Title: PHR1 (Deoxyribodipyrimidine photo-lyase, mitochondrial) in Saccharomyces cerevisiae

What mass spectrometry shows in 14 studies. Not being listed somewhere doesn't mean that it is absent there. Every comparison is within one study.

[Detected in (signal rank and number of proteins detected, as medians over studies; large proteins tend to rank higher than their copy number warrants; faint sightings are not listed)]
- cultured cells  no. 2400 of 3900 (9 studies, middle half 2200 to 2800)

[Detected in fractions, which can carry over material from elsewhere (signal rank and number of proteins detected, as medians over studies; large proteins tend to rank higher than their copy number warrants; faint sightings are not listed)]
- cultured cells, chromatin  no. 1200 of 4600 (1 study)

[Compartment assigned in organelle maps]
- cytosol (UniProt gives nucleus and mitochondrion)  yeast cells

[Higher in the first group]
- diploid SK1 budding yeast cells | 10 h vs 0 h in sporulation medium | 2.3-fold (n=3)

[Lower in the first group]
- Saccharomyces cerevisiae chemostat cultures at dilution rate 0.2 per hour | nitrogen limitation (C/N 50) vs carbon limitation | 1.3-fold (n=2)
- Saccharomyces cerevisiae cells | 2 h recovery vs YPE growth, wild type | 1.7-fold (n=3)
- Saccharomyces cerevisiae BY4741 yeast cells | spe1 deletion vs wild type, both under 6 h nitrogen starvation | 1.9-fold (n=4)
- whole-cell homogenate of Saccharomyces cerevisiae (strain SSY122) cells grown in SCD medium | 8 mM DTT (2 h) vs untreated | 3.3-fold (n=3)

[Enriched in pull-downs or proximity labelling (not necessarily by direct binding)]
- pull-downs from Saccharomyces cerevisiae cell lysates | microcystin-LR beads (rapamycin-treated cells) vs empty beads | 530-fold (n=3)
- pull-downs from Saccharomyces cerevisiae cell lysates | microcystin-LR beads (exponentially growing cells) vs empty beads | 270-fold (n=3)